LOC110259958 (Globin domain-containing protein), Sus scrofa

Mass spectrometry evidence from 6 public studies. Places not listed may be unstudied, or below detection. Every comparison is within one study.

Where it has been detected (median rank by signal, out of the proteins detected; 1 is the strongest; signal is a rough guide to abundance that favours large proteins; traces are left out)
* lung; no. 2 of 6100 (1 study)
* pancreas; no. 4 of 6000 (1 study)
* pituitary gland; no. 16 of 6400 (1 study)

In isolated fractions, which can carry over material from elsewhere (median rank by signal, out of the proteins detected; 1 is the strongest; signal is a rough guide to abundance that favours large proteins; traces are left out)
* blood plasma, depleted of abundant proteins; no. 57 of 1100 (1 study)
* seminal plasma, extracellular vesicles; no. 430 of 1700 (1 study)

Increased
* backfat of Ningxiang barrow pigs | 240 days vs 60 days of age | 1.9-fold (n=3)
* backfat of Ningxiang barrow pigs | 360 days vs 60 days of age | 1.5-fold (n=3)